## Zpr1 – Zinc finger protein ZPR1 in Cricetulus griseus

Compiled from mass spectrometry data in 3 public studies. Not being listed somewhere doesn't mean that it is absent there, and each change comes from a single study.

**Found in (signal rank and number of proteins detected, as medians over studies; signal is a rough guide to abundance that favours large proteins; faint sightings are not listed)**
• CHO-K1 cells	#520 of 910 (1 study)
• CHO cells	#840 of 1200 (1 study)
• V79 cells	#1500 of 2200 (1 study)

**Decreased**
• concentrated feed (hyperosmolality) vs control medium addition, day 6, in CHO DP-12 cells in fed-batch suspension culture, day 6: 2× (n=4)